# PTBP1 (Polypyrimidine tract binding protein 1), Canis lupus

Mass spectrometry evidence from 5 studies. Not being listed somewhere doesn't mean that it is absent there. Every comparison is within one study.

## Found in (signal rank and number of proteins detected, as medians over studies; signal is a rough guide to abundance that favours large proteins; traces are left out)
  endothelial colony-forming cells; rank 260 of 7200 (1 study)
  mammary tumor; rank 390 of 2000 (1 study)
  SI-6 cells (Canis lupus familiaris with Influenza A virus); rank 360 of 1300 (1 study)
  MDCK cells (Canis lupus familiaris with Influenza A virus); rank 370 of 1300 (1 study)

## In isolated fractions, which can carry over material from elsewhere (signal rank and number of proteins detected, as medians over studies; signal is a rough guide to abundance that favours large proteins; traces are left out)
  jejunum, mucus; rank 370 of 3500 (1 study)
  duodenum, mucus; rank 400 of 3300 (1 study)
  distal colon, mucus; rank 460 of 3600 (1 study)
  ileum, mucus; rank 450 of 3100 (1 study)
  proximal colon, mucus; rank 460 of 3200 (1 study)
  cecum, mucus; rank 480 of 2700 (1 study)
  dog uterine stromal cells, extracellular vesicles; rank 570 of 2200 (1 study)